## Uncharacterized protein (EMIHUDRAFT_456273) in Emiliania huxleyi

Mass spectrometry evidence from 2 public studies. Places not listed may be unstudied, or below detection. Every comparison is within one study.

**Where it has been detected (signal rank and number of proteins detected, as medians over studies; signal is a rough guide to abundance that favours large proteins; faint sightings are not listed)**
- cultured cells  no. 990 of 2300 (2 studies, 450 to 1500)

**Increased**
- Emiliania huxleyi cultures | 100 nM HHQ vs DMSO control | 1.9-fold (n=4)
- axenic Emiliania huxleyi CCMP2090 cultures | 100 ng/ml HHQ vs DMSO vehicle control | 2.2-fold (n=4)